== Danio rerio Popeye domain-containing 2 (popdc2) ==

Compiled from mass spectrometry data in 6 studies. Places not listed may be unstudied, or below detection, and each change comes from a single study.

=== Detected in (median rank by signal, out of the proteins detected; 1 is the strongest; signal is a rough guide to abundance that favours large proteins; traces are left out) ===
atrium  no. 320 of 5300 (1 study)
ventricle  no. 320 of 5000 (1 study)
heart atrium  no. 230 of 830 (1 study)
heart  no. 280 of 1200 (1 study)
heart ventricle  no. 290 of 440 (1 study)
embryo  no. 3900 of 7700 (1 study)
larva  no. 3600 of 6000 (1 study)

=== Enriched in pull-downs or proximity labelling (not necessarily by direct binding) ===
ventricles of adult zebrafish hearts | fully decellularized vs native whole ventricles | 2.6x (n=3)
ventricles of adult zebrafish hearts | half-decellularized vs native whole ventricles | 2.5x (n=3)